**Ncoa4 Nuclear receptor coactivator 4, Mus musculus**

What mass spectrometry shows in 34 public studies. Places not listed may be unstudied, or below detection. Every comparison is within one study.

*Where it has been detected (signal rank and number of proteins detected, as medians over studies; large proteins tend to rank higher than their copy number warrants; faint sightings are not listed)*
mast cells; #1000 of 6600 (1 study)
ML-1 cells; #1100 of 7000 (1 study)
Ba/F3 cells; #2000 of 5300 (2 studies, 1300 to 2800)
pulmonary artery smooth muscle cells; #1400 of 2200 (1 study)
full-grown oocytes; #2400 of 4200 (1 study)
NIH-3T3 cells; #3100 of 6800 (2 studies, 3000 to 3200)
liver-recruited macrophages; #2500 of 4600 (1 study)
Hepa 1-6 cells; #3400 of 7800 (1 study)
mini-oocytes; #3000 of 6000 (1 study)
peritoneal macrophages; #3200 of 6800 (1 study)
splenic red pulp macrophages; #3300 of 6400 (1 study)
embryonic stem cells; #3400 of 6800 (2 studies, 2500 to 4300)
posterior presomitic mesoderm; #3700 of 7800 (1 study)
somites; #3900 of 7800 (1 study)
anterior presomitic mesoderm; #4000 of 7800 (1 study)
pancreatic cancer cells; #3900 of 7100 (1 study)
cytotoxic T cells; #4000 of 6600 (1 study)
lung fibroblasts; #4200 of 7100 (1 study)
hematopoietic progenitor cells; #4400 of 6600 (1 study)
liver; #5000 of 7600 (2 studies, 4400 to 5500)
embryonic fibroblasts; #5700 of 9000 (1 study)

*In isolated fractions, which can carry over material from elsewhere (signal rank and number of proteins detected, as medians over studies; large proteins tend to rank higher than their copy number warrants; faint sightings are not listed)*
embryonic stem cells, chromatin; #610 of 5400 (2 studies, 540 to 680)
B16-F1R2 cells, extracellular vesicles; #430 of 1500 (1 study)

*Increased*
primary B cells from mouse lymph nodes; activated vs naive: quantified only in Activated control (n=3)
splenic CD23+ B cells from mice, purified and stimulated in vitro; TLR9 ligand added vs none, in wild-type B cells stimulated with anti-IgM and anti-CD40: 1.4-fold (n=4)
membrane fraction of bone marrow cells from INR leukemic mice cultured ex vivo; methyl beta-cyclodextrin (24 h) vs vehicle: 1.8-fold (n=3)
CD8+ T cells from wild-type mice; CD3/CD28 stimulation for 48 h vs not stimulated, Foxk1 knockout: quantified only in KO 48 h (n=4)
mouse Hepa1-6 hepatoma cells; 6-AN/Cys@ZIF-8 (24 h) vs untreated: 2.1-fold (n=4)
livers of adult female mice after 24 h fasting; hepatocyte Tsc1 knockout with RagA GTP vs wild type: 1.4-fold (n=4)
liver of mice; high-fat diet vs normal chow diet: 2.5-fold (n=8)
cultured primary mouse mast cells; IL-4 and IL-33 vs untreated: 1.8-fold (n=4)
cultured primary mouse mast cells; IgE, IL-4 and IL-33 vs untreated: 1.6-fold (n=4)

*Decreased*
mouse embryonic fibroblasts with wild-type eIF2α (S/S); 200 nM halofuginone (5 h) vs untreated, in eIF2α S/S cells: 1.9-fold (n=2)
quiescent primary lung fibroblasts from mice, grown to confluence in culture; 32 °C vs 37 °C, both in 350 mOsm/l medium: 2.4-fold (n=2)
macrophages differentiated in culture from mouse Hoxb8 progenitors with M-CSF; LPS (100 ng/ml, 24 h) vs untrained: 2.2-fold (n=4)
spleen of C57BL/6J mice; 4 weeks vs 1 week of age: 1.5-fold (n=10)

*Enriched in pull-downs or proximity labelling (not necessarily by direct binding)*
anti-FLAG pull-downs from Eif4a2-knockout mouse embryonic stem cells; FLAG-Eif4a2 PTC pull-down vs empty FLAG vector: quantified only in Eif4a2 PTC (n=3)

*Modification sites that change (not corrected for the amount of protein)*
S4 phosphorylation (Q5U4H9): mouse Ba/F3 pro-B cells expressing JAK2 V617F; Ybx1 shRNA knockdown vs non-targeting shRNA: 2.2-fold lower (n=4)
S4 phosphorylation (Q5U4H9): ULK1/ULK2 double knockout mouse embryonic fibroblasts; HBSS starvation (1 h) vs fed DMEM, in ULK1-re-expressing cells: 1.8-fold lower (n=5)
S559 phosphorylation (Q5U4H9): ULK1/ULK2 double knockout mouse embryonic fibroblasts; HBSS starvation (1 h) vs fed DMEM, in ULK1-re-expressing cells: 2.6-fold lower (n=5)
S565 phosphorylation (Q5U4H9): mouse Ba/F3 pro-B cells expressing JAK2 V617F; MEK inhibitor vs DMSO: 1.8-fold lower (n=4)
S565 phosphorylation (Q5U4H9): mouse Ba/F3 cells expressing FLT3-ITD with the insertion in the juxtamembrane domain; quizartinib (24 h) vs untreated: 2-fold lower (n=4)
S583 phosphorylation (Q5U4H9): quiescent primary lung fibroblasts from mice, grown to confluence in culture; 32 °C vs 37 °C, both in 350 mOsm/l medium: 2-fold lower (n=2)